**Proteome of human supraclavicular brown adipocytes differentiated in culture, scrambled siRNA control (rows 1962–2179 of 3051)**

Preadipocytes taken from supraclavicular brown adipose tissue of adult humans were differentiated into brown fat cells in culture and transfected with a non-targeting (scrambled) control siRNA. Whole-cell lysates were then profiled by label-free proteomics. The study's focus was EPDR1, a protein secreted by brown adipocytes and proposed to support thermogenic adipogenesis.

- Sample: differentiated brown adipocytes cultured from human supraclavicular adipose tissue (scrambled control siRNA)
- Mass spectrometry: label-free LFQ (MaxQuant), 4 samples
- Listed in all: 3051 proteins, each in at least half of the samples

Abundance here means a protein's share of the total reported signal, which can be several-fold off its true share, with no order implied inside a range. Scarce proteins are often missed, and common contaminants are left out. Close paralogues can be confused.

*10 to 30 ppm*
- AACS – Acetoacetyl-CoA synthetase
- ABCD3 – ATP-binding cassette sub-family D member 3
- ABCF2 – ATP-binding cassette sub-family F member 2
- ACTR10 – Actin-related protein 10
- ACYP2 – Acylphosphatase-2
- ADAR – Double-stranded RNA-specific adenosine deaminase
- ANK3 – Ankyrin-3
- ANKRD13A – Ankyrin repeat domain-containing protein 13A
- ANP32E – Acidic leucine-rich nuclear phosphoprotein 32 family member E
- AP3M1 – AP-3 complex subunit mu-1
- API5 – Apoptosis inhibitor 5
- ARHGEF7 – Rho guanine nucleotide exchange factor 7
- ARMC10 – Armadillo repeat-containing protein 10
- ARPP19 – cAMP-regulated phosphoprotein 19
- ARSB – Arylsulfatase B
- ASL – Argininosuccinate lyase
- ATAD1 – Outer mitochondrial transmembrane helix translocase
- ATP6AP1 – V-type proton ATPase subunit S1
- ATXN2L – Ataxin-2-like protein
- BACC1 – BPTF-associated chromatin complex component 1
- BNIP3L – BCL2/adenovirus E1B 19 kDa protein-interacting protein 3-like
- BPNT2 – Golgi-resident adenosine 3',5'-bisphosphate 3'-phosphatase
- BRIX1 – Ribosome biogenesis protein BRX1 homolog
- BZW2 – eIF5-mimic protein 1
- C11orf68 – UPF0696 protein C11orf68
- CAMK1 – Calcium/calmodulin-dependent protein kinase type 1
- CARS2 – Probable cysteine--tRNA ligase, mitochondrial
- CASK – Peripheral plasma membrane protein CASK
- CCDC22 – Coiled-coil domain-containing protein 22
- CCDC6 – Coiled-coil domain-containing protein 6
- CCS – Copper chaperone for superoxide dismutase
- CD9 – CD9 antigen
- CDC42BPB – Serine/threonine-protein kinase MRCK beta
- CDC5L – Cell division cycle 5-like protein
- CDK4 – Cyclin-dependent kinase 4
- CNN1 – Calponin-1
- CNOT1 – CCR4-NOT transcription complex subunit 1
- COG4 – Conserved oligomeric Golgi complex subunit 4
- COL2A1 – Collagen alpha-1(II) chain
- COPS7A – COP9 signalosome complex subunit 7a
- COPZ2 – Coatomer subunit zeta-2
- CPT1A – Carnitine O-palmitoyltransferase 1, liver isoform
- CRIP2 – Cysteine-rich protein 2
- CRLF1 – Cytokine receptor-like factor 1
- CUL2 – Cullin-2
- DAZAP1 – DAZ-associated protein 1
- DCTN4 – Dynactin subunit 4
- DDX21 – Nucleolar RNA helicase 2
- DEK – Protein DEK
- DGLUCY – D-glutamate cyclase, mitochondrial
- DHRS4 – Dehydrogenase/reductase SDR family member 4
- DHX16 – Pre-mRNA-splicing factor ATP-dependent RNA helicase DHX16
- DKC1 – H/ACA ribonucleoprotein complex subunit DKC1
- DNAJB2 – DnaJ homolog subfamily B member 2
- DNAJB4 – DnaJ homolog subfamily B member 4
- DNAJC7 – DnaJ homolog subfamily C member 7
- DPM1 – Dolichol-phosphate mannosyltransferase subunit 1
- DPY30 – Protein dpy-30 homolog
- DUSP3 – Dual specificity protein phosphatase 3
- DYNLT1 – Dynein light chain Tctex-type 1
- EBF2/EBF3/EBF1 – Transcription factor COE2
- EEF1E1 – Eukaryotic translation elongation factor 1 epsilon-1
- EFNB1 – Ephrin-B1
- EIF2B1 – Translation initiation factor eIF2B subunit alpha
- EIF2B4 – Translation initiation factor eIF2B subunit delta
- EIF4G3 – Eukaryotic translation initiation factor 4 gamma 3
- EMC3 – ER membrane protein complex subunit 3
- EML1 – Echinoderm microtubule-associated protein-like 1
- ENAH – Protein enabled homolog
- ENG – Endoglin
- ERLEC1 – Endoplasmic reticulum lectin 1
- EXOC2 – Exocyst complex component 2
- EXOC6B – Exocyst complex component 6B
- FAM98B – Protein FAM98B
- FARP1 – FERM, ARHGEF and pleckstrin domain-containing protein 1
- FGF1 – Fibroblast growth factor 1
- FLYWCH2 – FLYWCH family member 2
- FYCO1 – FYVE and coiled-coil domain-containing protein 1
- G3BP2 – Ras GTPase-activating protein-binding protein 2
- GALNS – N-acetylgalactosamine-6-sulfatase
- GAPVD1 – GTPase-activating protein and VPS9 domain-containing protein 1
- GCDH – Glutaryl-CoA dehydrogenase, mitochondrial
- GIT2 – ARF GTPase-activating protein GIT2
- GLRX5 – Glutaredoxin-related protein 5, mitochondrial
- GNPNAT1 – Glucosamine 6-phosphate N-acetyltransferase
- GOLGB1 – Golgin subfamily B member 1
- HMGB2 – High mobility group protein B2
- HPCAL1 – Hippocalcin-like protein 1
- HS1BP3 – HCLS1-binding protein 3
- IDE – Insulin-degrading enzyme
- IGFBP5 – Insulin-like growth factor-binding protein 5
- ITPA – Inosine triphosphate pyrophosphatase
- JAGN1 – Protein jagunal homolog 1
- KDSR – 3-ketodihydrosphingosine reductase
- KRT8 – Keratin, type II cytoskeletal 8
- LIN7C – Protein lin-7 homolog C
- LRRC57 – Leucine-rich repeat-containing protein 57
- M6PR – Cation-dependent mannose-6-phosphate receptor
- MACF1 – Microtubule-actin cross-linking factor 1, isoforms 1/2/3/4/5
- MANBA – Beta-mannosidase
- MCEE – Methylmalonyl-CoA epimerase, mitochondrial
- MCFD2 – Multiple coagulation factor deficiency protein 2
- MGP – Matrix Gla protein
- MPRIP – Myosin phosphatase Rho-interacting protein
- MRPL14 – Large ribosomal subunit protein uL14m
- MRPL38 – Large ribosomal subunit protein mL38
- MRPL39 – Large ribosomal subunit protein mL39
- MRPL50 – Large ribosomal subunit protein mL50
- MRPS11 – Small ribosomal subunit protein uS11m
- MRPS31 – Small ribosomal subunit protein mS31
- NAA10 – N-alpha-acetyltransferase 10
- NAA50 – N-alpha-acetyltransferase 50
- NADK2 – NAD kinase 2, mitochondrial
- NAGA – Alpha-N-acetylgalactosaminidase
- NASP – Nuclear autoantigenic sperm protein
- NCOA7 – Nuclear receptor coactivator 7
- NDUFAF2 – NADH dehydrogenase [ubiquinone] 1 alpha subcomplex assembly factor 2
- NEGR1 – Neuronal growth regulator 1
- NHP2 – H/ACA ribonucleoprotein complex subunit 2
- NID2 – Nidogen-2
- NLN – Neurolysin, mitochondrial
- NME3 – Nucleoside diphosphate kinase 3
- NOL3 – Nucleolar protein 3
- NPR1 – Atrial natriuretic peptide receptor 1
- NUP155 – Nuclear pore complex protein Nup155
- NUP98 – Nuclear pore complex protein Nup98-Nup96
- OSTF1 – Osteoclast-stimulating factor 1
- PABPN1 – Polyadenylate-binding protein 2
- PAIP1 – Polyadenylate-binding protein-interacting protein 1
- PALS2 – Protein PALS2
- PCDHGC3 – Protocadherin gamma-C3
- PCNP – PEST proteolytic signal-containing nuclear protein
- PDPR – Pyruvate dehydrogenase phosphatase regulatory subunit, mitochondrial
- PECR – Peroxisomal trans-2-enoyl-CoA reductase
- PEX14 – Peroxisomal membrane protein PEX14
- PEX19 – Peroxisomal biogenesis factor 19
- PFDN5 – Prefoldin subunit 5
- PGAM5 – Serine/threonine-protein phosphatase PGAM5, mitochondrial
- PGP – Glycerol-3-phosphate phosphatase
- PHYHD1 – Phytanoyl-CoA dioxygenase domain-containing protein 1
- PI4K2A – Phosphatidylinositol 4-kinase type 2-alpha
- PIGS – GPI-anchor transamidase component PIGS
- PITHD1 – PITH domain-containing protein 1
- PLAC9 – Placenta-specific protein 9
- PNN – Pinin
- POLR2B – DNA-directed RNA polymerase II subunit RPB2
- PPID – Peptidyl-prolyl cis-trans isomerase D
- PPIL3 – Peptidyl-prolyl cis-trans isomerase-like 3
- PPM1B – Protein phosphatase 1B
- PPM1G – Protein phosphatase 1G
- PPP1CA – Serine/threonine-protein phosphatase PP1-alpha catalytic subunit
- PPP1R12C – Protein phosphatase 1 regulatory subunit 12C
- PPT1 – Palmitoyl-protein thioesterase 1
- PRAF2 – PRA1 family protein 2
- PRKAB1 – 5'-AMP-activated protein kinase subunit beta-1
- PSMB8 – Proteasome subunit beta type-8
- PSMF1 – Proteasome inhibitor PI31 subunit
- PTCD3 – Small ribosomal subunit protein mS39
- PTGES – Prostaglandin E synthase
- PTGFRN – Prostaglandin F2 receptor negative regulator
- PTPA – Serine/threonine-protein phosphatase 2A activator
- PTPN23 – Tyrosine-protein phosphatase non-receptor type 23
- PUDP – Pseudouridine-5'-phosphatase
- PXDN – Peroxidasin homolog
- RAB34 – Ras-related protein Rab-34
- RABGGTA – Geranylgeranyl transferase type-2 subunit alpha
- RBBP7 – Histone-binding protein RBBP7
- RDH11 – Retinol dehydrogenase 11
- RDH14 – Retinol dehydrogenase 14
- RHOT2 – Mitochondrial Rho GTPase 2
- RIC8A – Chaperone Ric-8A
- RIMOC1 – RAB7A-interacting MON1-CCZ1 complex subunit 1
- ROCK1 – Rho-associated protein kinase 1
- RPS6KA3 – Ribosomal protein S6 kinase alpha-3
- SAE1 – SUMO-activating enzyme subunit 1
- SAP18 – Histone deacetylase complex subunit SAP18
- SARS2 – Serine--tRNA ligase, mitochondrial
- SASH1 – SAM and SH3 domain-containing protein 1
- SCAMP4 – Secretory carrier-associated membrane protein 4
- SEC24B – Protein transport protein Sec24B
- SGTA – Small glutamine-rich tetratricopeptide repeat-containing protein alpha
- SH3KBP1 – SH3 domain-containing kinase-binding protein 1
- SHPK – Sedoheptulokinase
- SLC9A1 – Sodium/hydrogen exchanger 1
- SMARCC2 – SWI/SNF complex subunit SMARCC2
- SNRPB2 – U2 small nuclear ribonucleoprotein B''
- SP100 – Nuclear autoantigen Sp-100
- SPRYD4 – SPRY domain-containing protein 4
- SRXN1 – Sulfiredoxin-1
- STRN – Striatin
- STX4 – Syntaxin-4
- SYNJ2BP – Synaptojanin-2-binding protein
- SYNM – Synemin
- TBCE – Tubulin-specific chaperone E
- THOP1 – Thimet oligopeptidase
- THYN1 – Thymocyte nuclear protein 1
- TK2 – Thymidine kinase 2, mitochondrial
- TM9SF2 – Transmembrane 9 superfamily member 2
- TMED4 – Transmembrane emp24 domain-containing protein 4
- TMEM205 – Transmembrane protein 205
- TNPO2 – Transportin-2
- TOMM40 – Mitochondrial import receptor subunit TOM40 homolog
- TRIP6 – Thyroid receptor-interacting protein 6
- TTC1 – Tetratricopeptide repeat protein 1
- TTPAL – Alpha-tocopherol transfer protein-like
- TXNRD2 – Thioredoxin reductase 2, mitochondrial
- U2AF1/U2AF1L4 – Splicing factor U2AF 35 kDa subunit
- UBA6 – Ubiquitin-like modifier-activating enzyme 6
- UBTF – Nucleolar transcription factor 1
- UFSP2 – Ufm1-specific protease 2
- UNC45A – Protein unc-45 homolog A
- VPS26B – Vacuolar protein sorting-associated protein 26B
- VPS35L – VPS35 endosomal protein-sorting factor-like
- WASHC4 – WASH complex subunit 4
- WFS1 – Wolframin
- YARS2 – Tyrosine--tRNA ligase, mitochondrial
- ZMPSTE24 – CAAX prenyl protease 1 homolog
- ZRANB2 – Zinc finger Ran-binding domain-containing protein 2